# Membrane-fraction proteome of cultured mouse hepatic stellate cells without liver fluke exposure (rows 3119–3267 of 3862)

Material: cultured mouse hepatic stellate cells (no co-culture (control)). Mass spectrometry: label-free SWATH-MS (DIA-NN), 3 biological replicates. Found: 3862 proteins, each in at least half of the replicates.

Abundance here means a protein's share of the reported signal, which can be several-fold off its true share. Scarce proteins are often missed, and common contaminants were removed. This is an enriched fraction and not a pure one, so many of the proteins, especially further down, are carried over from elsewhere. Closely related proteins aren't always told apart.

• Ccdc167 – Coiled-coil domain-containing protein 167 [Q9D162]: 16 ppm, known location: membrane
• Pusl1 – tRNA pseudouridine synthase-like 1 [A2ADA5]: 16 ppm
• Nol7 – U3 small nucleolar RNA-associated protein NOL7 [Q9D7Z3]: 16 ppm, known location: nucleus and nucleolus
• Mtif2 – Translation initiation factor IF-2, mitochondrial [Q91YJ5]: 16 ppm, known location: mitochondrion
• Slc15a4 – Solute carrier family 15 member 4 [Q91W98]: 16 ppm, known location: lysosome and endosome membrane
• Tbk1 – Serine/threonine-protein kinase TBK1 [Q9WUN2]: 16 ppm, known location: cytoplasm
• Pcdh7 – Protocadherin 7 [A0A0A6YY83]: 16 ppm
• Llgl1 – Lethal(2) giant larvae protein homolog 1 [Q80Y17]: 16 ppm, known location: early endosome membrane and Golgi
• Knop1 – Lysine-rich nucleolar protein 1 [Q9Z2Q2]: 16 ppm, known location: nucleus and nucleolus
• Stn1 – CST complex subunit STN1 [Q8K2X3]: 16 ppm, known location: nucleus and chromosome
• Carm1 – Histone-arginine methyltransferase CARM1 [Q9WVG6]: 16 ppm, known location: nucleus and cytoplasm
• Fhl1 – Four and a half LIM domains protein 1 [P97447]: 16 ppm, known location: cytoplasm and nucleus
• Lsm12 – Protein LSM12 [Q9D0R8]: 15 ppm, known location: cytoplasm
• Morf4l2 – Mortality factor 4-like protein 2 [Q9R0Q4]: 15 ppm, known location: nucleus
• Commd10 – COMM domain-containing protein 10 [Q8JZY2]: 15 ppm, known location: cytoplasm and nucleus
• Ubr2 – E3 ubiquitin-protein ligase UBR2 [Q6WKZ8]: 15 ppm, known location: nucleus and chromosome
• Eif2b2 – Translation initiation factor eIF2B subunit beta [Q99LD9]: 15 ppm, known location: cytoplasm and cytosol
• Plk1 – Serine/threonine-protein kinase PLK1 [Q07832]: 15 ppm, known location: nucleus and chromosome
• Xrcc5 – X-ray repair cross-complementing protein 5 [P27641]: 15 ppm, known location: nucleus and nucleolus
• Ccdc134 – Coiled-coil domain-containing protein 134 [Q8C7V8]: 15 ppm, known location: endoplasmic reticulum and secreted
• Bcl2 – Apoptosis regulator Bcl-2 [P10417]: 15 ppm, known location: mitochondrion and nucleus
• Aplp2 – Amyloid beta precursor like protein 2 [Q06335]: 15 ppm, known location: cell membrane and nucleus
• Mri1 – Methylthioribose-1-phosphate isomerase [Q9CQT1]: 15 ppm, known location: cytoplasm and nucleus
• Tmem256 – Transmembrane protein 256 [Q5F285]: 15 ppm, known location: membrane
• Tmem230 – Transmembrane protein 230 [Q8CIB6]: 15 ppm, known location: membrane and cytoplasmic vesicle
• Ifitm2 – Interferon-induced transmembrane protein 2 [Q99J93]: 15 ppm, known location: cell membrane and lysosome
• Igbp1 – Immunoglobulin-binding protein 1 [Q61249]: 15 ppm, known location: cytoplasm
• Chlsn – Cholesin [Q9CXL3]: 15 ppm, known location: secreted
• Rbm26 – RNA-binding protein 26 [Q6NZN0]: 15 ppm
• Gatad2a – Transcriptional repressor p66 alpha [Q8CHY6]: 15 ppm, known location: nucleus and chromosome
• Sh3bgrl3 – SH3 domain-binding glutamic acid-rich-like protein 3 [Q91VW3]: 15 ppm, known location: cytoplasm and cytosol
• IntS13 – Integrator complex subunit 13 [Q8QZV7]: 15 ppm, known location: nucleus and cytoplasm
• Smc3 – Structural maintenance of chromosomes protein 3 [Q9CW03]: 15 ppm, known location: nucleus and chromosome
• Skic8 – Superkiller complex protein 8 [Q9ERF3]: 15 ppm, known location: nucleus and cytoplasm
• Rpap3 – RNA polymerase II-associated protein 3 [Q9D706]: 15 ppm
• Hint3 – Adenosine 5'-monophosphoramidase HINT3 [Q9CPS6]: 15 ppm, known location: cytoplasm and nucleus
• Rabep2 – Rab GTPase-binding effector protein 2 [Q91WG2]: 15 ppm, known location: cytoplasm and early endosome
• Agap1 – Arf-GAP with GTPase, ANK repeat and PH domain-containing protein 1 [Q8BXK8]: 15 ppm, known location: cytoplasm
• Oxsm – 3-oxoacyl-[acyl-carrier-protein] synthase, mitochondrial [Q9D404]: 15 ppm, known location: mitochondrion
• Dpp3 – Dipeptidyl peptidase 3 [Q99KK7]: 15 ppm, known location: cytoplasm and cytosol
• Strbp – Spermatid perinuclear RNA-binding protein [Q91WM1]: 15 ppm, known location: cytoplasm and cytoskeleton
• Impdh1 – Inosine-5'-monophosphate dehydrogenase 1 [P50096]: 15 ppm, known location: cytoplasm and nucleus
• Cnep1r1 – Nuclear envelope phosphatase-regulatory subunit 1 [Q3UJ81]: 15 ppm, known location: nucleus and cytoplasm
• Ccdc9 – Coiled-coil domain-containing protein 9 [Q8VC31]: 15 ppm
• Supt4h1a/Supt4h1b – Transcription elongation factor SPT4-A [P63271]: 15 ppm, known location: nucleus
• Osbp – Oxysterol-binding protein 1 [Q3B7Z2]: 15 ppm, known location: cytoplasm and cytosol
• Alkbh7 – Alpha-ketoglutarate-dependent dioxygenase alkB homolog 7, mitochondrial [Q9D6Z0]: 15 ppm, known location: mitochondrion
• Sgpp1 – Sphingosine-1-phosphate phosphatase 1 [Q9JI99]: 15 ppm, known location: endoplasmic reticulum and cell membrane
• Iws1 – Protein IWS1 homolog [Q8C1D8]: 15 ppm, known location: nucleus
• Rgn – Regucalcin [Q64374]: 15 ppm, known location: cytoplasm
• Timm17a – Mitochondrial import inner membrane translocase subunit Tim17-A [Q9Z0V8]: 15 ppm, known location: mitochondrion
• Trmu – Mitochondrial tRNA-specific 2-thiouridylase 1 [Q9DAT5]: 15 ppm, known location: mitochondrion
• Igtp – Immunity-related GTPase family M protein 3 [Q9DCE9]: 15 ppm, known location: endoplasmic reticulum and cytoplasmic vesicle membrane
• Hectd1 – E3 ubiquitin-protein ligase HECTD1 [Q69ZR2]: 15 ppm
• Pdss2 – All trans-polyprenyl-diphosphate synthase PDSS2 [Q33DR3]: 15 ppm, known location: mitochondrion
• Nt5c3b – 7-methylguanosine phosphate-specific 5'-nucleotidase [Q3UFY7]: 15 ppm, known location: cytoplasm
• Dnajb4 – DnaJ homolog subfamily B member 4 [Q9D832]: 15 ppm, known location: cytoplasm and cell membrane
• Csk – Tyrosine-protein kinase CSK [P41241]: 15 ppm, known location: cytoplasm and cell membrane
• Hexim1 – Protein HEXIM1 [Q8R409]: 15 ppm, known location: nucleus and cytoplasm
• Dut – Deoxyuridine 5'-triphosphate nucleotidohydrolase [Q9CQ43]: 15 ppm, known location: nucleus
• Slc5a3 – Sodium/myo-inositol cotransporter [Q9JKZ2]: 15 ppm, known location: apical cell membrane and basolateral cell membrane
• Srpk1 – SRSF protein kinase 1 [O70551]: 15 ppm, known location: cytoplasm and nucleus
• Cdkal1 – Threonylcarbamoyladenosine tRNA methylthiotransferase [Q91WE6]: 15 ppm, known location: endoplasmic reticulum
• Pde12 – 2',5'-phosphodiesterase 12 [Q3TIU4]: 15 ppm, known location: mitochondrion
• Polr2g – DNA-directed RNA polymerase II subunit RPB7 [P62488]: 15 ppm, known location: nucleus
• Armc8 – Armadillo repeat-containing protein 8 [Q9DBR3]: 15 ppm, known location: nucleus and cytoplasm
• Pip5k1a – Phosphatidylinositol 4-phosphate 5-kinase type-1 alpha [P70182]: 15 ppm, known location: cell membrane and cytoplasm
• Ttc39b – Tetratricopeptide repeat protein 39B [Q8BYY4]: 15 ppm
• Ubqln4 – Ubiquilin-4 [Q99NB8]: 14 ppm, known location: nucleus and cytoplasm
• Tk2 – Thymidine kinase 2, mitochondrial [Q9R088]: 14 ppm, detected in 2 of 3, known location: mitochondrion
• Hdgfl2 – Hepatoma-derived growth factor-related protein 2 [Q3UMU9]: 14 ppm, known location: cytoplasm and nucleus
• Ecpas – Proteasome adapter and scaffold protein ECM29 [Q6PDI5]: 14 ppm, known location: endoplasmic reticulum and endosome
• Tyms – Thymidylate synthase [P07607]: 14 ppm, known location: nucleus and cytoplasm
• Rps6ka3 – Ribosomal protein S6 kinase alpha-3 [P18654]: 14 ppm, detected in 2 of 3, known location: nucleus and cytoplasm
• Fam98a – Protein FAM98A [Q3TJZ6]: 14 ppm
• Sh3bgrl – Adapter Sh3bgrl [Q9JJU8]: 14 ppm, known location: cytoplasm and cytosol
• Zfp36l2 – mRNA decay activator protein ZFP36L2 [P23949]: 14 ppm, known location: nucleus and cytoplasm
• Ncoa4 – Nuclear receptor coactivator 4 [Q5U4H9]: 14 ppm, known location: cytoplasmic vesicle and autophagosome
• Slc38a7 – Sodium-coupled neutral amino acid transporter 7 [Q8BWH0]: 14 ppm, known location: lysosome and cell projection
• Echdc3 – Enoyl-CoA hydratase domain-containing protein 3, mitochondrial [Q9D7J9]: 14 ppm, known location: mitochondrion
• Rnmt – mRNA cap guanine-N(7) methyltransferase [Q9D0L8]: 14 ppm, known location: nucleus
• Manf – Mesencephalic astrocyte-derived neurotrophic factor [Q9CXI5]: 14 ppm, known location: secreted and endoplasmic reticulum
• Bag3 – BAG family molecular chaperone regulator 3 [Q9JLV1]: 14 ppm, known location: nucleus and cytoplasm
• Rad21 – Double-strand-break repair protein rad21 homolog [Q61550]: 14 ppm, known location: nucleus and chromosome
• Dtx3 – Probable E3 ubiquitin-protein ligase DTX3 [Q80V91]: 14 ppm, detected in 2 of 3, known location: cytoplasm
• Ptpn2 – Tyrosine-protein phosphatase non-receptor type 2 [Q06180]: 14 ppm, known location: endoplasmic reticulum and nucleus
• Dipk2a – Divergent protein kinase domain 2A [Q3USZ8]: 14 ppm, known location: Golgi and cytoplasmic vesicle
• Ephb3/Ephb4 – Ephrin type-B receptor 3 [P54754]: 14 ppm, known location: cell membrane and cell projection
• Pepd – Xaa-Pro dipeptidase [Q11136]: 14 ppm
• Ncaph – Condensin complex subunit 2 [Q8C156]: 14 ppm, known location: nucleus and cytoplasm
• Rrp7a – Ribosomal RNA-processing protein 7 homolog A [Q9D1C9]: 14 ppm, known location: nucleus and nucleolus
• Mcm3ap – Germinal-center associated nuclear protein [Q9WUU9]: 14 ppm, known location: cytoplasm and nucleus
• Pdcd5 – Programmed cell death protein 5 [P56812]: 14 ppm
• Araf – Serine/threonine-protein kinase A-Raf [P04627]: 14 ppm
• Lamb2 – Laminin subunit beta-2 [Q61292]: 14 ppm, known location: secreted and extracellular space
• Nbr1 – Next to BRCA1 gene 1 protein [P97432]: 14 ppm, known location: cytoplasm and cytoplasmic vesicle
• Fcgrt – IgG receptor FcRn large subunit p51 [Q61559]: 14 ppm, known location: cell membrane and endosome membrane
• Svil – Supervillin [Q8K4L3]: 14 ppm, known location: cell membrane and cytoplasm
• Dennd10 – DENN domain-containing protein 10 [Q9D8N2]: 14 ppm, detected in 2 of 3, known location: late endosome
• Urb1 – Nucleolar pre-ribosomal-associated protein 1 [Q571H0]: 14 ppm, known location: nucleus and nucleolus
• Antxr1 – Anthrax toxin receptor 1 [Q9CZ52]: 14 ppm, known location: cell membrane and cell projection
• Ntmt1 – N-terminal Xaa-Pro-Lys N-methyltransferase 1 [Q8R2U4]: 14 ppm, known location: nucleus
• transcript=maker-scaffold10x_56_pilon-snap-gene-0.34-mRNA-1 [maker-scaffold10x_56_pilon-snap-gene-0.3]: 14 ppm
• Tbc1d17 – TBC1 domain family member 17 [Q8BYH7]: 14 ppm, known location: cytoplasmic vesicle and autophagosome
• Gpatch8 – G patch domain-containing protein 8 [A2A6A1]: 14 ppm
• Lmnb2 – Lamin-B2 [P21619]: 14 ppm, known location: nucleus
• Isy1 – Pre-mRNA-splicing factor ISY1 homolog [Q69ZQ2]: 14 ppm, known location: nucleus
• Tes – Testin [P47226]: 14 ppm, known location: cytoplasm and cell junction
• Fmc1 – Protein FMC1 homolog [Q9CR13]: 14 ppm, known location: mitochondrion
• Pafah2 – Platelet-activating factor acetylhydrolase 2, cytoplasmic [Q8VDG7]: 14 ppm, known location: cytoplasm and membrane
• Fbxw8 – F-box/WD repeat-containing protein 8 [Q8BIA4]: 14 ppm, known location: cytoplasm and perinuclear region
• Nit1 – Deaminated glutathione amidase [Q8VDK1]: 14 ppm, known location: mitochondrion and cytoplasm
• Mapk14 – Mitogen-activated protein kinase 14 [P47811]: 14 ppm, known location: cytoplasm and nucleus
• Ankrd17 – Ankyrin repeat domain-containing protein 17 [Q99NH0]: 14 ppm, known location: cytoplasm and nucleus
• Chd1 – Chromodomain-helicase-DNA-binding protein 1 [P40201]: 14 ppm, detected in 2 of 3, known location: nucleus and cytoplasm
• Nisch – Nischarin [Q80TM9]: 14 ppm, known location: cell membrane and cytoplasm
• Alg2 – Alpha-1,3/1,6-mannosyltransferase ALG2 [Q9DBE8]: 14 ppm, known location: endoplasmic reticulum
• Agfg1 – Arf-GAP domain and FG repeat-containing protein 1 [Q8K2K6]: 14 ppm, known location: nucleus and cytoplasmic vesicle
• Lpcat4 – Lysophospholipid acyltransferase LPCAT4 [Q6NVG1]: 14 ppm, known location: endoplasmic reticulum
• Atp9a – Probable phospholipid-transporting ATPase IIA [O70228]: 14 ppm, known location: early endosome membrane and recycling endosome membrane
• Slc25a22 – Mitochondrial glutamate carrier 1 [Q9D6M3]: 14 ppm, detected in 2 of 3, known location: mitochondrion
• Huwe1 – E3 ubiquitin-protein ligase HUWE1 [Q7TMY8]: 14 ppm, known location: cytoplasm and nucleus
• Osmr – Oncostatin-M-specific receptor subunit beta [O70458]: 14 ppm, known location: membrane
• Mcam – Cell surface glycoprotein MUC18 [Q8R2Y2]: 14 ppm, known location: membrane
• Drosha – Ribonuclease 3 [Q5HZJ0]: 14 ppm, known location: nucleus and nucleolus
• Ddx31 – ATP-dependent DNA helicase DDX31 [Q6NZQ2]: 14 ppm, known location: nucleus and nucleolus
• Tmem223 – Transmembrane protein 223 [Q9CQE2]: 13 ppm, known location: mitochondrion
• Klc2 – Kinesin light chain 2 [O88448]: 13 ppm, known location: cytoplasm and cytoskeleton
• Dok1 – Docking protein 1 [P97465]: 13 ppm, detected in 2 of 3, known location: cytoplasm and nucleus
• Aurka – Aurora kinase A [P97477]: 13 ppm, known location: cytoplasm and cytoskeleton
• Nom1 – Nucleolar MIF4G domain-containing protein 1 [Q3UFM5]: 13 ppm, known location: nucleus and nucleolus
• Mettl16 – RNA N(6)-adenosine-methyltransferase METTL16 [Q9CQG2]: 13 ppm, known location: nucleus and cytoplasm
• Utp6 – U3 small nucleolar RNA-associated protein 6 homolog [Q8VCY6]: 13 ppm, known location: nucleus and nucleolus
• Pawr – PRKC apoptosis WT1 regulator protein [Q925B0]: 13 ppm, known location: cytoplasm and nucleus
• Zdhhc17 – Palmitoyltransferase ZDHHC17 [Q80TN5]: 13 ppm, known location: Golgi and cytoplasmic vesicle membrane
• Vezt – Vezatin [Q3ZK22]: 13 ppm, known location: cell membrane and cell projection
• Cnot2 – CCR4-NOT transcription complex subunit 2 [Q8C5L3]: 13 ppm, known location: cytoplasm and nucleus
• Med14 – Mediator of RNA polymerase II transcription subunit 14 [A2ABV5]: 13 ppm, known location: nucleus
• Thop1 – Thimet oligopeptidase [Q8C1A5]: 13 ppm, known location: cytoplasm
• Me1 – NADP-dependent malic enzyme [P06801]: 13 ppm, detected in 2 of 3, known location: cytoplasm
• Meak7 – MTOR-associated protein MEAK7 [Q8K0P3]: 13 ppm, known location: membrane and cytoplasm
• Pigg – Phosphatidylinositol glycan anchor biosynthesis, class G [D3Z3Y1]: 13 ppm
• Aifm2 – Ferroptosis suppressor protein 1 [Q8BUE4]: 13 ppm, known location: lipid droplet and cell membrane
• Gss – Glutathione synthetase [P51855]: 13 ppm
• Ccdc12 – Coiled-coil domain-containing protein 12 [Q8R344]: 13 ppm
• Sfswap – Splicing factor, suppressor of white-apricot homolog [Q3USH5]: 13 ppm, known location: nucleus
• Man2b2 – Epididymis-specific alpha-mannosidase [O54782]: 13 ppm, known location: secreted
• Vps35l – VPS35 endosomal protein-sorting factor-like [Q8BWQ6]: 13 ppm, known location: membrane and endosome
• Prim2 – DNA primase large subunit [P33610]: 13 ppm